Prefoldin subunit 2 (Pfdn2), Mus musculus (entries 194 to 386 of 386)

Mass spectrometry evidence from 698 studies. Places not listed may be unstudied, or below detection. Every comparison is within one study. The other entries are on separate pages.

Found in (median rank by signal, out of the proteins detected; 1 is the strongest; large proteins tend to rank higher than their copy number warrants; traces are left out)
3T3-L1 adipocytes — no. 1200 of 3000 (1 study)
Paneth cells — no. 1500 of 4600 (1 study)
brain — no. 1600 of 5000 (40 studies, middle half 1200 to 1900)
quadriceps muscle — no. 1300 of 3100 (3 studies, 860 to 1700)
N9 microglia — no. 1800 of 6300 (1 study)
bone marrow-derived dendritic cells — no. 1200 of 2900 (2 studies, 1200 to 1300)
fibroblasts — no. 1800 of 6400 (2 studies, 1700 to 2000)
Purkinje cells — no. 1200 of 2600 (1 study)
round spermatids — no. 1800 of 6100 (2 studies)
marginal zone B cells — no. 1600 of 4900 (1 study)
splenic marginal zone B cells — no. 1600 of 4900 (1 study)
γδT17 cells — no. 1800 of 6100 (1 study)
preMegE bone marrow progenitors — no. 1500 of 4200 (1 study)
peritoneal mast cells — no. 1600 of 4700 (1 study)
striatum — no. 1800 of 5700 (7 studies, 1200 to 2300)
hippocampus — no. 1600 of 4400 (36 studies, middle half 1200 to 1900)
Paneth cells (Mus musculus with Salmonella enterica) — no. 1600 of 4600 (1 study)
spleen B cells — no. 1800 of 5900 (2 studies, 1700 to 1900)
synovial fluid — no. 1000 of 2000 (1 study)
lung — no. 1800 of 5800 (17 studies, middle half 1300 to 2000)
Hoxb8-derived neutrophils — no. 1500 of 3900 (1 study)
muscle — no. 1400 of 3500 (2 studies, 1100 to 1700)
gastrocnemius muscle — no. 1400 of 3400 (5 studies, 1200 to 2000)
gonadal white adipocytes — no. 2100 of 7600 (1 study)
dentate gyrus granule cell layer — no. 1500 of 3700 (1 study)
pericytes — no. 1700 of 5000 (1 study)
cerebral cortex — no. 1700 of 5000 (13 studies, middle half 1400 to 2200)
LSK hematopoietic stem and progenitor cells — no. 950 of 1500 (1 study)
prefrontal cortex — no. 1800 of 5600 (4 studies, 1600 to 2400)
hippocampal neurons — no. 2100 of 7300 (2 studies, 2000 to 2100)
embryo head — no. 2100 of 7400 (1 study)
B cells — no. 1900 of 6000 (3 studies, 1400 to 4300)
cortico-hippocampal neurons — no. 1500 of 3800 (1 study)
T-cell blasts — no. 1600 of 4100 (1 study)
glomerulus — no. 1900 of 6100 (5 studies, 1100 to 2400)
kidney glomerulus — no. 2300 of 8800 (1 study)
mammary xenograft tumor (Homo sapiens with Mus musculus) — no. 2200 of 8100 (1 study)
natural killer cells — no. 1700 of 4600 (2 studies, 540 to 2800)
cardiac endothelial cells — no. 1100 of 2100 (1 study)
bone marrow monocytes — no. 1600 of 4100 (1 study)
nucleus accumbens — no. 960 of 1500 (1 study)
sciatic nerve — no. 2000 of 6400 (5 studies, 780 to 2600)
kidney cortex — no. 1100 of 1800 (1 study)
bone marrow-derived macrophages (Mus musculus with Mycobacterium avium) — no. 1200 of 2100 (1 study)
preosteoclasts — no. 1900 of 5600 (1 study)
motor cortex — no. 1200 of 2100 (1 study)
IMG microglial cells — no. 2300 of 7700 (2 studies, 1200 to 3300)
epididymal white adipose tissue — no. 1800 of 4800 (5 studies, 1200 to 2000)
reprogrammed hepatocytes — no. 1600 of 3800 (1 study)
kidney tubules — no. 2000 of 6100 (2 studies, 1700 to 2300)
submandibular gland — no. 1600 of 3900 (1 study)
tenocytes — no. 2100 of 6200 (1 study)
calvaria — no. 1800 of 4600 (1 study)
forebrain — no. 1800 of 4700 (2 studies, 990 to 2600)
right atrium — no. 2000 of 5500 (1 study)
RAW264.7 cells (Mus musculus with Streptococcus suis) — no. 1400 of 2800 (1 study)
podocytes — no. 2300 of 7400 (1 study)
AML cells — no. 2000 of 5600 (1 study)
corpus callosum — no. 1900 of 5100 (2 studies, 1900 to 2000)
testis — no. 1900 of 5200 (9 studies, middle half 1100 to 2100)
alveolar macrophages — no. 1800 of 4000 (1 study)
dentate gyrus — no. 1700 of 3800 (2 studies, 780 to 2600)
visceral adipose tissue — no. 2200 of 6300 (2 studies, 1600 to 2900)
liver — no. 2000 of 5200 (64 studies, middle half 1700 to 2300)
cortical astrocytes — no. 2300 of 6500 (1 study)
lung neutrophils — no. 1800 of 3800 (1 study)
midbrain — no. 2100 of 5100 (1 study)
thalamus — no. 2800 of 8800 (1 study)
kidney — no. 2200 of 5500 (20 studies, middle half 1700 to 2400)
bronchoalveolar lavage fluid — no. 1300 of 1900 (2 studies, 730 to 1900)
dorsal root ganglion — no. 2700 of 7900 (3 studies, 1500 to 3000)
cerebrospinal fluid — no. 1500 of 2500 (2 studies, 1200 to 1900)
mixed forebrain culture — no. 1800 of 3300 (1 study)
hepatocytes — no. 2500 of 6600 (3 studies, 450 to 3300)
alveolar type 2 cells — no. 1900 of 3700 (1 study)
tibialis anterior muscle — no. 1700 of 3000 (1 study)
muscle satellite cells — no. 1600 of 2700 (1 study)
left atrium — no. 2300 of 5500 (1 study)
forepaw — no. 1900 of 3500 (1 study)
spinal cord macrophages — no. 2900 of 8400 (1 study)
prostate — no. 1800 of 3100 (2 studies)
cecum — no. 2100 of 4200 (1 study)
subcutaneous adipose tissue — no. 2500 of 6200 (2 studies, 2100 to 2900)
brain endothelial cells — no. 2300 of 4900 (4 studies, 1900 to 3100)
colon epithelial cells — no. 2500 of 5800 (4 studies, 1200 to 4900)
thoracic aorta — no. 2900 of 7900 (1 study)
C2C12 cells — no. 2600 of 6100 (2 studies, 560 to 4600)
heart infarct border zone — no. 1800 of 2900 (1 study)
naive CD4+ T cells — no. 1800 of 3100 (1 study)
spinal cord stem cell cultures — no. 2300 of 4900 (1 study)
MIN6 cells — no. 2500 of 5600 (2 studies, 2100 to 3000)
ileum — no. 2200 of 3800 (2 studies, 700 to 3700)
small intestine epithelium — no. 2300 of 4200 (2 studies, 1900 to 2700)
intestinal epithelial cells — no. 3100 of 7300 (1 study)
brown adipose tissue — no. 2700 of 5300 (7 studies, 1700 to 3100)
colon (Mus musculus with Citrobacter rodentium) — no. 2500 of 4700 (1 study)
bone marrow inflammatory monocytes — no. 3000 of 6700 (1 study)
paw skin — no. 3100 of 6900 (2 studies)
circle of Willis — no. 2400 of 4000 (1 study)
cortical GFP-negative cells — no. 2500 of 3900 (2 studies, 2100 to 2800)
ML-1 cells — no. 3300 of 7000 (1 study)
CLU177 cells — no. 2600 of 4100 (1 study)
adipose tissue — no. 3400 of 6500 (1 study)
lineage-negative bone marrow cells — no. 2700 of 4000 (1 study)
distal colon — no. 3500 of 6000 (1 study)
liver-recruited macrophages — no. 3100 of 4600 (1 study)
proximal colon — no. 3600 of 5900 (1 study)
blood myeloid cells — no. 4000 of 6000 (1 study)
colon epithelium (Mus musculus with Citrobacter rodentium) — no. 4400 of 6300 (1 study)
primary neurons — no. 5500 of 9200 (1 study)

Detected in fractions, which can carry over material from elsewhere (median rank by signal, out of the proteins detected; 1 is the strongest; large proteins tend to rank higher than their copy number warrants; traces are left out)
mesothelial cells, cytosol — no. 150 of 4200 (1 study)
small intestinal epithelial cells, cytosol — no. 300 of 4900 (1 study)
iKras PDAC cells, OOPS organic phase — no. 220 of 2600 (1 study)
bone marrow, cytoplasm — no. 510 of 7300 (1 study)
cancer-associated fibroblasts, culture medium — no. 440 of 3400 (1 study)
stem cells, chromatin — no. 510 of 4300 (1 study)
brain endothelial cells, extracellular vesicles — no. 580 of 4900 (1 study)
Neuro-2a cells, soluble fraction — no. 320 of 1300 (1 study)
hepatic stellate cells, cytosol — no. 540 of 3100 (1 study)
embryonic stem cells, cytosol — no. 780 of 3300 (1 study)
cortical neuron neurites, neurites — no. 970 of 4500 (1 study)
mesothelial cells, membranes — no. 1100 of 6000 (1 study)
embryonic stem cells, chromatin — no. 1300 of 7900 (1 study)
astrocytes, culture medium — no. 870 of 3400 (1 study)
embryonic stem cells, nucleus — no. 970 of 4200 (1 study)
frontal cortex, synaptosomes — no. 920 of 3100 (1 study)
cortical neuron soma, soma — no. 1300 of 5800 (1 study)
small intestinal epithelial cells, membranes — no. 1500 of 6400 (1 study)
hippocampus, cytosol — no. 1800 of 7800 (1 study)
cerebral cortex, cytosol — no. 1800 of 8200 (1 study)
gonadal white adipocytes, culture medium — no. 1700 of 6900 (1 study)
striatum, synaptosomes — no. 1900 of 7800 (1 study)
bone marrow, membranes — no. 2400 of 8500 (1 study)
brain microvessels, microvascular fragments — no. 2600 of 9100 (1 study)

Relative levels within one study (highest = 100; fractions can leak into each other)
germinal vesicle oocytes 100, 4-cell embryo 98, 1-cell embryo 88, metaphase II oocytes 86, down to blastocyst 29
thymus 100, spleen 76, lung 28, kidney 20
MII oocytes 100, late 2-cell embryo 64, morula 49, 4-cell embryo 45, down to blastocyst 27
kidney 100, skeletal muscle 82, liver 65, heart 64, down to spleen 26
dorsal spinal cord 100, sciatic nerve 99, dorsal root ganglion 56, paw skin 48
fractions of neural stem cells: cytosol 100, whole 48, nucleus 8
fractions of 4T1 cells: large extracellular vesicles 100, 2800 g pellet 79, blebbisomes 55, small extracellular vesicles 28, down to motile vesicles 18

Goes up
LPS + IL-4 stimulation vs naive [primary B cells from mouse lymph nodes, activated in culture]: 1.5-fold (n=3)
activated vs naive [primary B cells from mouse lymph nodes]: 1.8-fold (n=3)
LPS and IL-4 (24 h) vs naive [CD19+ B cells sorted from lymph nodes of adult C57BL/6 mice]: 1.5-fold (n=3)
anti-IgM (40 h) vs naive [B cells purified from lymph nodes of adult C57BL/6 mice]: 1.6-fold (n=3)
anti-IgM + anti-CD40 (40 h) vs naive [B cells purified from lymph nodes of adult C57BL/6 mice]: 1.7-fold (n=3)
anti-IgM + anti-CD40 + IL-4 (40 h) vs naive [B cells purified from lymph nodes of adult C57BL/6 mice]: 1.9-fold (n=3)
anti-IgM + IL-4 (40 h) vs naive [B cells purified from lymph nodes of adult C57BL/6 mice]: 1.6-fold (n=3)
day 3 vs day 0 of reprogramming, CYLD-deficient [mouse embryonic fibroblasts and early iPSC colonies during reprogramming with Yamanaka factors]: 1.7-fold (n=3)
4 weeks high-fat diet then 4 weeks chow vs 8 weeks regular chow [epididymal visceral white adipose tissue of mice]: 1.8-fold (n=5)
medium from Atg7 knockout adipocytes vs medium from wild type adipocytes, both on high-fat diet [medium conditioned for 24 h by gonadal white adipose tissue adipocytes from high-fat-diet-fed mice]: 1.9-fold (n=4)
LPS (6 h) vs untreated [immortalized mouse macrophages (wild type)]: 1.8-fold (n=3)
LPS (24 h) vs untreated [immortalized mouse macrophages (wild type)]: 1.9-fold (n=3)
LPS (6 h) vs untreated, in MARCKS knockout cells [immortalized mouse macrophages with CRISPR MARCKS knockout]: 1.8-fold (n=3)
LPS (24 h) vs untreated, in MARCKS knockout cells [immortalized mouse macrophages with CRISPR MARCKS knockout]: 1.5-fold (n=3)
hepatocyte-specific Atg7 knockout vs control [cytoplasmic fraction of livers from 3-month-old C57BL/6 mice]: 2.1-fold
hepatocyte Atg7 knockout with p62 S351A vs control [cytoplasmic fraction of livers from 3-month-old C57BL/6 mice]: 1.7-fold
monocytic MDSC vs TAM [purified monocytic myeloid-derived suppressor cells differentiated ex vivo from bone marrow of C57BL/6 mice vs ex vivo differentiated bone marrow-derived myeloid cells of C57BL/6 mice cultured in B16F0-MCSF conditioned medium]: 8-fold (n=3)
24 h activation with anti-CD3/CD28 vs resting, young mice [naive CD4+ T cells purified from spleens of mice]: 1.6-fold (n=3)

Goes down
blastocyst vs full-grown oocyte [blastocysts from C57BL/6J female x PWK/PhJ male mice, cultured in vitro from 8-cell embryos vs full-grown oocytes of C57BL/6J female mice]: 2.4-fold (n=2)
4 weeks vs 1 week of age [brain of C57BL/6J mice]: 1.6-fold (n=9)
wild-type C. rodentium-attached cells (6 dpi) vs uninfected [EpCAM+ colonic epithelial cells sorted from distal colon of C57BL/6 mice]: 1.3-fold (n=3)
CRM12 C. rodentium-attached cells (6 dpi) vs uninfected [EpCAM+ colonic epithelial cells sorted from distal colon of C57BL/6 mice]: 1.4-fold (n=3)
C. rodentium-attached vs non-attached cells, wild-type infection at 6 dpi [EpCAM+ colonic epithelial cells sorted from distal colon of C57BL/6 mice]: 1.4-fold (n=3)
C. rodentium-attached vs non-attached cells, CRM12 infection at 6 dpi [EpCAM+ colonic epithelial cells sorted from distal colon of C57BL/6 mice]: 1.4-fold (n=3)
Elp3 knockout vs control, both DMSO [mouse EPP2 pancreatic cancer cells with doxycycline-induced Cas9]: 1.5-fold (n=5)
day 4 neutrophils vs day 0 progenitors, control cells [neutrophils differentiated from mouse Hoxb8 cells for 4 days vs mouse Hoxb8 cell-derived progenitors, before differentiation]: 1.8-fold (n=3)
p62 T352A knock-in vs p62 wild type, both with hepatocyte Atg7 knockout [cytoplasmic fraction of livers from 3-month-old C57BL/6 mice]: 1.7-fold
24 h 2D culture of primary hepatocytes vs whole liver [primary hepatocytes isolated from liver of adult male C57BL/6NTac mice and 2D-cultured vs liver of adult male C57BL/6NTac mice]: 2.6-fold (n=8)
exercise training vs sedentary [triceps muscle of mice]: 1.8-fold (n=5)

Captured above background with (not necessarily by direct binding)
wild-type bait pull-down vs control pull-down [affinity pull-downs from cultured mouse cells]: 2.7-fold (n=3)
TUBA4A pull-down vs GFP alone [affinity pull-downs from cultured mouse cells]: 200-fold (n=8)
anti-RNAPII pull-down vs IgG control, DMSO-treated cells [immunoprecipitates from mouse DPY30-mAID embryonic stem cells]: 6.5-fold (n=3)
anti-RNAPII pull-down vs IgG control, auxin-treated cells (8 h) [immunoprecipitates from mouse DPY30-mAID embryonic stem cells]: 6.4-fold (n=3)
APEX2-CCNF biotinylation with biotin-phenol vs without biotin-phenol [streptavidin pull-downs from mouse N2a cells stably expressing myc-APEX2-CCNF]: quantified only in with biotin-phenol (n=3)

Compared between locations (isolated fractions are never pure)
MoVes vs large EVs [extracellular vesicles from mouse 4T1 breast cancer cells]: 6.2-fold lower (n=3)
brain capillary fraction vs whole brain lysate [Mus musculus]: 4.5-fold lower (n=4)
isolated brain endothelial cells vs full brain tissue [Mus musculus]: 3-fold lower (n=4)
dorsal spinal cord vs dorsal root ganglia [Mus musculus]: 1.7-fold higher (n=6)
kidney vs brain [Mus musculus]: 1.4-fold lower (n=2)
kidney vs liver, ZT4 [Mus musculus nuclear extract]: 1.9-fold higher (n=3)
kidney vs liver, ZT7 [Mus musculus nuclear extract]: 2.2-fold higher (n=3)
left atrium vs left ventricle [heart tissue of mice]: 2-fold lower (n=3)
liver vs brain [Mus musculus]: 1.6-fold lower (n=2)
lung vs liver, ZT7 [Mus musculus nuclear extract]: 2.3-fold higher (n=3)
nucleus vs whole cell input [mouse neural stem cells]: 6.1-fold lower (n=4)
nucleus vs cytosol [mouse neural stem cells]: 13-fold lower (n=4)
outer nuclear layer vs photoreceptor segments, in control mice [Mus musculus]: 2.5-fold lower (n=6)
epithelial cell-enriched fraction vs whole jejunum tissue [Mus musculus]: 1.7-fold lower (n=9)
TIS vs parental cell lysate [Mus musculus T-cell blasts]: 2.6-fold lower (n=3)
exosomes vs parental cell lysate [Mus musculus T-cell blasts]: 5-fold lower (n=3)
TIS vs parental cell lysate [Mus musculus T-cell blasts]: 2.5-fold lower (n=3)
exosomes vs parental cell lysate [Mus musculus T-cell blasts]: 1.6-fold lower (n=3)